Title: Sorting nexin 27 (SNX27), Chlorocebus sabaeus [A0A0D9S5T1]

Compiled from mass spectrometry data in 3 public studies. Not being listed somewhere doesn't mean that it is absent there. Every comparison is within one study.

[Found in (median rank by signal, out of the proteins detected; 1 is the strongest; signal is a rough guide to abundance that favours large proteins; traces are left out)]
- Vero E6 cells; #1500 of 6100 (1 study)
- COS-7 cells; #1800 of 7900 (1 study)
- Vero E6 cells (Chlorocebus sabaeus with Severe acute respiratory syndrome coronavirus 2); #1500 of 5300 (2 studies, 1400 to 1700)